Protein composition of lens fiber cells from young adult C57BL/6 mice (1 to 336 of 2352)

Lenses were taken from C57BL/6 mice about three and a half months old, and the fiber cells that make up the bulk of the lens were separated from the lens epithelium under a microscope. Half of the animals had been kept in a whole-body cigarette smoke chamber from birth, and the other half were housed normally; both groups are combined here. Mature lens fiber cells lose their nuclei and organelles and are packed with crystallins, the proteins that keep the lens transparent.

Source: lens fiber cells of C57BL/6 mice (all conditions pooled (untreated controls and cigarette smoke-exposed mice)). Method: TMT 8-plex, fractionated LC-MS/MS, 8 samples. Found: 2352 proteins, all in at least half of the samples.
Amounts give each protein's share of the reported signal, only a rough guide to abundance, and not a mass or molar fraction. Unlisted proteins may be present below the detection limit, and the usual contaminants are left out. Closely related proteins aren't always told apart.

| gene | protein | share (%) |
| --- | --- | --- |
| Cryaa | Alpha-crystallin A chain | 4.9 |
| Crybb2 | Beta-crystallin B2 | 3.5 |
| Cryba1 | Beta-A3/A1 crystallin protein | 3 |
| Crygc | Gamma-crystallin C | 2.4 |
| Crybb1 | Beta-crystallin B1 | 2.2 |
| Cryab | Alpha-crystallin B chain | 1.7 |
| Cryga | Gamma-crystallin A | 1.6 |
| Crybb3 | Beta-crystallin B3 | 1.6 |
| Sptan1 | Spectrin alpha chain, non-erythrocytic 1 | 1.5 |
| Fabp5 | Fatty acid-binding protein 5 | 1.3 |
| Crygb | Gamma-crystallin B | 1.3 |
| Cryba2 | Beta-crystallin A2 | 1.2 |
| Cryge | Gamma-crystallin E | 1.2 |
| Crygs | Gamma-crystallin S | 1.1 |
| Plec | Plectin | 0.95 |
| Actb | Actin, cytoplasmic 1 | 0.94 |
| Sptbn1 | Spectrin beta chain, non-erythrocytic 1 | 0.92 |
| Cryba4 | Beta-crystallin A4 | 0.81 |
| Vim | Vimentin | 0.79 |
| Dync1h1 | Cytoplasmic dynein 1 heavy chain 1 | 0.75 |
| Bfsp2 | Phakinin | 0.74 |
| Ahnak | AHNAK nucleoprotein (desmoyokin) | 0.69 |
| Pkm | Pyruvate kinase PKM | 0.6 |
| Bfsp1 | Filensin | 0.56 |
| Eno1 | Alpha-enolase | 0.55 |
| Gapdh | Glyceraldehyde-3-phosphate dehydrogenase | 0.55 |
| Crygd | Gamma-crystallin D | 0.53 |
| Sptbn2 | Spectrin beta chain | 0.51 |
| Sptb | Spectrin beta chain | 0.51 |
| Lgsn | Lengsin | 0.47 |
| Tuba1a | Tubulin alpha-1A chain | 0.44 |
| Hspa8 | Heat shock cognate 71 kDa protein | 0.44 |
| Eef2 | Elongation factor 2 | 0.42 |
| Hsp90ab1 | Heat shock protein HSP 90-beta | 0.4 |
| Ipo5 | Importin-5 | 0.4 |
| Ywhae | 14-3-3 protein epsilon | 0.38 |
| Cltc | Clathrin heavy chain 1 | 0.37 |
| Eef1a1 | Elongation factor 1-alpha 1 | 0.37 |
| Aldh1a1 | Aldehyde dehydrogenase 1A1 | 0.36 |
| Vcp | Transitional endoplasmic reticulum ATPase | 0.34 |
| Tubb5 | Tubulin beta-5 chain | 0.34 |
| Pgk1 | Phosphoglycerate kinase 1 | 0.32 |
| Gdi2 | Rab GDP dissociation inhibitor beta | 0.32 |
| Tkt | Transketolase | 0.28 |
| Ezr | Ezrin | 0.26 |
| Ank2 | Ankyrin-2 | 0.26 |
| Park7 | Parkinson disease protein 7 homolog | 0.24 |
| Hspb1 | Heat shock protein beta-1 | 0.23 |
| Gss | Glutathione synthetase | 0.23 |
| Ppia | Peptidyl-prolyl cis-trans isomerase A | 0.23 |
| Crygn | Gamma-crystallin N | 0.23 |
| Rps27a | Ubiquitin-ribosomal protein eS31 fusion protein | 0.22 |
| Paics | Bifunctional phosphoribosylaminoimidazole carboxylase/phosphoribosylaminoimidazole succinocarboxamide synthetase | 0.22 |
| Grifin | Grifin | 0.22 |
| Prdx1 | Peroxiredoxin-1 | 0.21 |
| Gsn | Gelsolin | 0.21 |
| Myh9 | Myosin-9 | 0.21 |
| Ctnna2 | Catenin alpha-2 | 0.2 |
| Anxa1 | Annexin A1 | 0.2 |
| Pfn1 | Profilin-1 | 0.2 |
| Hspa4 | Heat shock 70 kDa protein 4 | 0.2 |
| Uba1 | Ubiquitin-like modifier-activating enzyme 1 | 0.19 |
| Gstm1 | Glutathione S-transferase Mu 1 | 0.19 |
| Eif4a1 | Eukaryotic initiation factor 4A-I | 0.19 |
| Pgam2 | Phosphoglycerate mutase 2 | 0.19 |
| Cct8 | T-complex protein 1 subunit theta | 0.19 |
| Kpnb1 | Importin subunit beta-1 | 0.19 |
| Tcp1 | T-complex protein 1 subunit alpha | 0.19 |
| Fasn | Fatty acid synthase | 0.19 |
| Ass1 | Argininosuccinate synthase | 0.18 |
| Uchl1 | Ubiquitin carboxyl-terminal hydrolase isozyme L1 | 0.18 |
| Pygl | Glycogen phosphorylase, liver form | 0.18 |
| Flna | Filamin-A | 0.18 |
| Usp9x | Probable ubiquitin carboxyl-terminal hydrolase FAF-X | 0.17 |
| Arvcf | Splicing regulator ARVCF | 0.17 |
| Anxa6 | Annexin A6 | 0.17 |
| Pygm | Glycogen phosphorylase, muscle form | 0.17 |
| Eno3 | Beta-enolase | 0.17 |
| Hsp90aa1 | Heat shock protein HSP 90-alpha | 0.17 |
| Gpd1 | Glycerol-3-phosphate dehydrogenase [NAD(+)], cytoplasmic | 0.17 |
| Dstn | Destrin | 0.16 |
| Npepps | Puromycin-sensitive aminopeptidase | 0.16 |
| Capn3 | Calpain-3 | 0.16 |
| Cotl1 | Coactosin-like protein | 0.16 |
| Ctnnb1 | Catenin beta-1 | 0.16 |
| Cct2 | T-complex protein 1 subunit beta | 0.16 |
| Cand1 | Cullin-associated NEDD8-dissociated protein 1 | 0.15 |
| Synm | Synemin | 0.15 |
| Eprs1 | Bifunctional glutamate/proline--tRNA ligase | 0.15 |
| Gstp1 | Glutathione S-transferase P 1 | 0.15 |
| Ywhaz | 14-3-3 protein zeta/delta | 0.15 |
| Stip1 | Stress-induced-phosphoprotein 1 | 0.15 |
| 123 |  | 0.15 |
| Epb41l2 | Band 4.1-like protein 2 | 0.14 |
| Myh10 | Myosin-10 | 0.14 |
| Gstm5 | Glutathione S-transferase Mu 5 | 0.14 |
| Eif3a | Eukaryotic translation initiation factor 3 subunit A | 0.14 |
| Cct6a | T-complex protein 1 subunit zeta | 0.14 |
| Cct5 | T-complex protein 1 subunit epsilon | 0.14 |
| Gstm2 | Glutathione S-transferase Mu 2 | 0.14 |
| Cct3 | T-complex protein 1 subunit gamma | 0.14 |
| Gm20390 | Nucleoside diphosphate kinase | 0.14 |
| Cct7 | T-complex protein 1 subunit eta | 0.14 |
| Actn4 | Alpha-actinin-4 | 0.14 |
| Cct4 | T-complex protein 1 subunit delta | 0.14 |
| Ddb1 | DNA damage-binding protein 1 | 0.14 |
| Vwa5a | von Willebrand factor A domain-containing protein 5A | 0.14 |
| Myo1b | Unconventional myosin-Ib | 0.13 |
| Pebp1 | Phosphatidylethanolamine-binding protein 1 | 0.13 |
| Ldha | L-lactate dehydrogenase | 0.13 |
| Ube2o | (E3-independent) E2 ubiquitin-conjugating enzyme UBE2O | 0.13 |
| Rnh1 | Ribonuclease inhibitor | 0.13 |
| Anxa2 | Annexin A2 | 0.13 |
| Tpi1 | Triosephosphate isomerase | 0.13 |
| Aldoc | Fructose-bisphosphate aldolase C | 0.13 |
| Psmd2 | 26S proteasome non-ATPase regulatory subunit 2 | 0.12 |
| Cul3 | Cullin-3 | 0.12 |
| Atp1a1 | Sodium/potassium-transporting ATPase subunit alpha-1 | 0.12 |
| Gpi | Glucose-6-phosphate isomerase | 0.12 |
| Psmc3 | 26S proteasome regulatory subunit 6A | 0.12 |
| 108 |  | 0.12 |
| Nap1l4 | Nap1l4 protein | 0.12 |
| Rps4x | Small ribosomal subunit protein eS4 | 0.12 |
| Dctn1 | Dynactin subunit 1 | 0.12 |
| Ywhaq | 14-3-3 protein theta | 0.12 |
| Pgm1 | Phosphoglucomutase-1 | 0.12 |
| Pdcd6ip | Programmed cell death 6-interacting protein | 0.11 |
| Rack1 | Small ribosomal subunit protein RACK1 | 0.11 |
| Akr1b1 | Aldo-keto reductase family 1 member B1 | 0.11 |
| Phgdh | D-3-phosphoglycerate dehydrogenase | 0.11 |
| Wdr1 | WD repeat-containing protein 1 | 0.11 |
| Tdrd7 | Tudor domain-containing protein 7 | 0.11 |
| Dbi | Acyl-CoA-binding protein | 0.11 |
| Prdx2 | Peroxiredoxin-2 | 0.11 |
| Kif1a | Kinesin-like protein KIF1A | 0.11 |
| Eif2s1 | Eukaryotic translation initiation factor 2 subunit 1 | 0.11 |
| Prdx6 | Peroxiredoxin-6 | 0.11 |
| Eef1g | Elongation factor 1-gamma | 0.11 |
| Tbcd | Tubulin-specific chaperone D | 0.1 |
| Aldoa | Fructose-bisphosphate aldolase A | 0.1 |
| Pfkl | ATP-dependent 6-phosphofructokinase, liver type | 0.1 |
| Npl | N-acetylneuraminate lyase | 0.1 |
| Prdx5 | Peroxiredoxin-5, mitochondrial | 0.1 |
| Dpysl2 | Dihydropyrimidinase-related protein 2 | 0.1 |
| Tln1 | Talin-1 | 0.1 |
| Gja8 | Gap junction alpha-8 protein | 0.1 |
| Ap2a1 | AP-2 complex subunit alpha-1 | 0.1 |
| Add2 | Beta-adducin | 0.1 |
| Psat1 | Phosphoserine aminotransferase | 0.1 |
| Pa2g4 | Proliferation-associated protein 2G4 | 0.1 |
| Ndrg1 | Protein NDRG1 | 0.1 |
| Usp5 | Ubiquitin carboxyl-terminal hydrolase | 0.1 |
| Rps3 | Small ribosomal subunit protein uS3 | 0.099 |
| Arf1 | ADP-ribosylation factor 1 | 0.099 |
| Pakap | PALM2-AKAP2 fusion protein | 0.099 |
| Aldh7a1 | Alpha-aminoadipic semialdehyde dehydrogenase | 0.097 |
| Eif2s3x | Eukaryotic translation initiation factor 2 subunit 3, X-linked | 0.097 |
| Basp1 | Brain acid soluble protein 1 | 0.097 |
| Psmc2 | 26S proteasome regulatory subunit 7 | 0.097 |
| S100a6 | Protein S100-A6 | 0.096 |
| Epb41 | Protein 4.1 | 0.096 |
| Psmd12 | 26S proteasome non-ATPase regulatory subunit 12 | 0.096 |
| Ap1b1 | AP complex subunit beta | 0.096 |
| 122 |  | 0.095 |
| Psmc5 | 26S proteasome regulatory subunit 8 | 0.095 |
| Cndp2 | Cytosolic non-specific dipeptidase | 0.095 |
| Psmd3 | 26S proteasome non-ATPase regulatory subunit 3 | 0.095 |
| Macf1 | Microtubule-actin cross-linking factor 1 | 0.094 |
| Anxa3 | Annexin A3 | 0.094 |
| Rplp0 | Large ribosomal subunit protein uL10 | 0.093 |
| Cars1 | Cysteine--tRNA ligase, cytoplasmic | 0.093 |
| Eif5b | Eukaryotic translation initiation factor 5B | 0.093 |
| Glo1 | Lactoylglutathione lyase | 0.093 |
| Idh1 | Isocitrate dehydrogenase [NADP] cytoplasmic | 0.092 |
| Cul1 | Cullin-1 | 0.092 |
| Kif5b | Kinesin-1 heavy chain | 0.092 |
| Myo6 | Unconventional myosin-VI | 0.091 |
| Dars1 | Aspartate--tRNA ligase, cytoplasmic | 0.091 |
| Nrcam | Neuronal cell adhesion molecule | 0.09 |
| Atp6v1a | V-type proton ATPase catalytic subunit A | 0.09 |
| Capn2 | Calpain-2 catalytic subunit | 0.088 |
| Cyrib | CYFIP-related Rac1 interactor B | 0.088 |
| Ppp2r1a | Serine/threonine-protein phosphatase 2A 65 kDa regulatory subunit A alpha isoform | 0.087 |
| Flot1 | Flotillin-1 | 0.087 |
| Lars1 | Leucine--tRNA ligase, cytoplasmic | 0.087 |
| Dnm1l | Dynamin-1-like protein | 0.087 |
| Ide | Insulin-degrading enzyme | 0.086 |
| Ipo7 | Importin-7 | 0.085 |
| Ppl | Periplakin | 0.085 |
| Rars1 | Arginine--tRNA ligase, cytoplasmic | 0.084 |
| Gpd1l | Glycerol-3-phosphate dehydrogenase 1-like protein | 0.084 |
| Rps2 | Small ribosomal subunit protein uS5 | 0.083 |
| Eif3e | Eukaryotic translation initiation factor 3 subunit E | 0.083 |
| Gclc | Glutamate--cysteine ligase catalytic subunit | 0.083 |
| Tpm1 | Tropomyosin alpha-1 chain | 0.082 |
| Yars | Tyrosine--tRNA ligase | 0.082 |
| Flot2 | Flotillin-2 | 0.081 |
| Mtpn | Myotrophin | 0.081 |
| Fn3krp | Ketosamine-3-kinase | 0.08 |
| Ywhah | 14-3-3 protein eta | 0.079 |
| Sri | Sorcin | 0.079 |
| Cse1l | Exportin-2 | 0.079 |
| Me1 | NADP-dependent malic enzyme | 0.078 |
| Naa15 | N-alpha-acetyltransferase 15, NatA auxiliary subunit | 0.078 |
| Ywhag | 14-3-3 protein gamma | 0.078 |
| Pygb | Glycogen phosphorylase, brain form | 0.077 |
| Tubb4b | Tubulin beta-4B chain | 0.077 |
| Rab1a | Ras-related protein Rab-1A | 0.077 |
| S100a4 | Protein S100-A4 | 0.076 |
| Pgd | 6-phosphogluconate dehydrogenase, decarboxylating | 0.076 |
| Ola1 | Obg-like ATPase 1 | 0.076 |
| Psmb5 | Proteasome subunit beta type-5 | 0.076 |
| Flnb | Filamin-B | 0.076 |
| Atic | Bifunctional purine biosynthesis protein ATIC | 0.076 |
| Rpl7a | Large ribosomal subunit protein eL8 | 0.075 |
| Gars1 | Glycine--tRNA ligase | 0.075 |
| Eif3d | Eukaryotic translation initiation factor 3 subunit D | 0.075 |
| Idh2 | Isocitrate dehydrogenase [NADP], mitochondrial | 0.074 |
| Eif3l | Eukaryotic translation initiation factor 3 subunit L | 0.074 |
| Gnas | Guanine nucleotide-binding protein G(s) subunit alpha isoforms short | 0.074 |
| Psmc6 | 26S proteasome regulatory subunit 10B | 0.074 |
| Pgam1 | Phosphoglycerate mutase 1 | 0.074 |
| Rpl5 | Large ribosomal subunit protein uL18 | 0.073 |
| Ran | GTP-binding nuclear protein Ran | 0.073 |
| Pgm5 | Phosphoglucomutase-like protein 5 | 0.072 |
| Cyfip2 | Cytoplasmic FMR1-interacting protein 2 | 0.072 |
| Iars1 | Isoleucine--tRNA ligase, cytoplasmic | 0.072 |
| Xpo1 | Exportin-1 | 0.072 |
| Vps35 | Vacuolar protein sorting-associated protein 35 | 0.071 |
| Glod4 | Glyoxalase domain-containing protein 4 | 0.071 |
| Rpl4 | Large ribosomal subunit protein uL4 | 0.071 |
| Nap1l1 | Nucleosome assembly protein 1-like 1 | 0.071 |
| Lta4h | Leukotriene A-4 hydrolase | 0.07 |
| Actc1 | Actin, alpha cardiac muscle 1 | 0.07 |
| Cnn3 | Calponin-3 | 0.07 |
| Rpl7 | Large ribosomal subunit protein uL30 | 0.07 |
| Cap2 | Adenylyl cyclase-associated protein 2 | 0.07 |
| Eif3c | Eukaryotic translation initiation factor 3 subunit C | 0.07 |
| Blmh | Bleomycin hydrolase | 0.07 |
| Psmd1 | 26S proteasome non-ATPase regulatory subunit 1 | 0.069 |
| Eml2 | Echinoderm microtubule-associated protein-like 2 | 0.069 |
| Eif2s2 | Eukaryotic translation initiation factor 2 subunit 2 | 0.069 |
| Mdh1 | Malate dehydrogenase, cytoplasmic | 0.069 |
| Pea15 | Astrocytic phosphoprotein PEA-15 | 0.069 |
| Ahcy | Adenosylhomocysteinase | 0.069 |
| Nars1 | Asparagine--tRNA ligase, cytoplasmic | 0.068 |
| Serpinb6a | Serine (or cysteine) peptidase inhibitor, clade B, member 6a | 0.068 |
| Nckap1 | Nck-associated protein 1 | 0.068 |
| Map4 | Microtubule-associated protein 4 | 0.068 |
| Cand2 | Cullin-associated NEDD8-dissociated protein 2 | 0.068 |
| Dctn2 | Dynactin subunit 2 | 0.068 |
| Eif3j2 | Eukaryotic translation initiation factor 3 subunit J-B | 0.068 |
| Psma7 | Proteasome subunit alpha type-7 | 0.067 |
| Ckb | Creatine kinase B-type | 0.067 |
| Psmd6 | 26S proteasome non-ATPase regulatory subunit 6 | 0.066 |
| Lgals1 | Galectin-1 | 0.066 |
| Rps3a | Small ribosomal subunit protein eS1 | 0.066 |
| Etf1 | Eukaryotic peptide chain release factor subunit 1 | 0.066 |
| Lap3 | Cytosol aminopeptidase | 0.065 |
| Gspt1 | Eukaryotic peptide chain release factor GTP-binding subunit ERF3A | 0.065 |
| Tpt1 | Translationally-controlled tumor protein | 0.065 |
| Tbcb | Tubulin-folding cofactor B | 0.064 |
| Tmod1 | Tropomodulin-1 | 0.064 |
| Cdh2 | Cadherin-2 | 0.063 |
| Scrn1 | Secernin-1 | 0.063 |
| Taldo1 | Transaldolase | 0.063 |
| Arhgdia | Rho GDP-dissociation inhibitor 1 | 0.063 |
| Bpnt1 | 3'(2'),5'-bisphosphate nucleotidase 1 | 0.063 |
| Psma6 | Proteasome subunit alpha type-6 | 0.062 |
| Hars1 | Histidine--tRNA ligase, cytoplasmic | 0.062 |
| Mtap | S-methyl-5'-thioadenosine phosphorylase | 0.062 |
| Snx1 | Sorting nexin 1 | 0.062 |
| Pdlim1 | PDZ and LIM domain protein 1 | 0.062 |
| Prkar1a | cAMP-dependent protein kinase type I-alpha regulatory subunit | 0.062 |
| Ube2n | Ubiquitin-conjugating enzyme E2 N | 0.062 |
| Psma1 | Proteasome subunit alpha type-1 | 0.062 |
| Psmd13 | 26S proteasome non-ATPase regulatory subunit 13 | 0.062 |
| Hint1 | Adenosine 5'-monophosphoramidase HINT1 | 0.062 |
| Ppa1 | Inorganic pyrophosphatase | 0.061 |
| Eif3b | Eukaryotic translation initiation factor 3 subunit B | 0.061 |
| Ahsa1 | Activator of 90 kDa heat shock protein ATPase homolog 1 | 0.061 |
| Ap2m1 | AP-2 complex subunit mu | 0.061 |
| Rpl6 | Large ribosomal subunit protein eL6 | 0.06 |
| Add1 | Alpha-adducin | 0.06 |
| Vcl | Vinculin | 0.06 |
| Oga | Protein O-GlcNAcase | 0.06 |
| Cops4 | COP9 signalosome complex subunit 4 | 0.06 |
| Ptpra | Receptor-type tyrosine-protein phosphatase alpha | 0.059 |
| Anxa5 | Annexin A5 | 0.059 |
| Rdx | Radixin | 0.059 |
| Rpsa | Small ribosomal subunit protein uS2 | 0.059 |
| Hspa4l | Heat shock 70 kDa protein 4L | 0.059 |
| Eif4a2 | Eukaryotic initiation factor 4A-II | 0.059 |
| Clic1 | Chloride intracellular channel protein 1 | 0.059 |
| Xpo7 | Exportin-7 | 0.059 |
| Rpl10a | Ribosomal protein | 0.059 |
| Eif3h | Eukaryotic translation initiation factor 3 subunit H | 0.058 |
| Pcbp1 | Poly(rC)-binding protein 1 | 0.058 |
| Gdi1 | Rab GDP dissociation inhibitor alpha | 0.058 |
| Abce1 | ATP-binding cassette sub-family E member 1 | 0.058 |
| Prep | Prolyl endopeptidase | 0.058 |
| Ptpn11 | Tyrosine-protein phosphatase non-receptor type 11 | 0.058 |
| Dbnl | Drebrin-like protein | 0.058 |
| Spr | Sepiapterin reductase | 0.058 |
| Ggct | Gamma-glutamylcyclotransferase | 0.058 |
| Bzw1 | Basic leucine zipper and W2 domain-containing protein 1 | 0.058 |
| Sars | Serine--tRNA ligase, cytoplasmic | 0.057 |
| Adsl | Adenylosuccinate lyase | 0.057 |
| Rpl18a | 60S ribosomal protein L18a | 0.057 |
| Cul5 | Cullin-5 | 0.057 |
| Uso1 | General vesicular transport factor p115 | 0.057 |
| Rpl12 | Large ribosomal subunit protein uL11 | 0.057 |
| Rpl3 | Large ribosomal subunit protein uL3 | 0.057 |
| Cops3 | COP9 signalosome complex subunit 3 | 0.057 |
| Arl3 | ADP-ribosylation factor-like protein 3 | 0.057 |
| Pdia6 | Protein disulfide-isomerase A6 | 0.056 |
| Ddt | D-dopachrome decarboxylase | 0.056 |
| Sorbs1 | Sorbin and SH3 domain-containing protein 1 | 0.056 |
| Rps8 | Small ribosomal subunit protein eS8 | 0.056 |
| Vars1 | Valine--tRNA ligase | 0.056 |
| Myh14 | Myosin-14 | 0.056 |
| Gm20431 | Predicted gene 20431 | 0.056 |
| Eef1b | Elongation factor 1-beta | 0.055 |
| Pdia4 | Protein disulfide-isomerase A4 | 0.055 |
| Psma3 | Proteasome subunit alpha type-3 | 0.055 |
| Psmb7 | Proteasome subunit beta type-7 | 0.055 |
| Lims1 | LIM and senescent cell antigen-like-containing domain protein | 0.055 |
| Dynll2 | Dynein light chain 2, cytoplasmic | 0.055 |
| Arpc2 | Actin-related protein 2/3 complex subunit 2 | 0.055 |
| Rad23b | UV excision repair protein RAD23 homolog B | 0.055 |
| Ablim1 | Actin-binding LIM protein 1 | 0.055 |
| Naca | Nascent polypeptide-associated complex subunit alpha, muscle-specific form | 0.055 |
| Aldh3a1 | Aldehyde dehydrogenase, dimeric NADP-preferring | 0.054 |
| Psmc1 | 26S proteasome regulatory subunit 4 | 0.054 |
| Adh5 | Alcohol dehydrogenase class-3 | 0.054 |
| Pabpc1 | Polyadenylate-binding protein 1 | 0.053 |

Alpha-, beta- and gamma-crystallins make up most of the top of the list, led by alpha-crystallin A. The lens-specific beaded filament proteins phakinin and filensin and the lens glutamine synthetase-like protein lengsin also rank high. Spectrins, plectin and AHNAK reflect the fiber cell membrane skeleton. Values are each protein's share of the summed signal, not absolute amounts.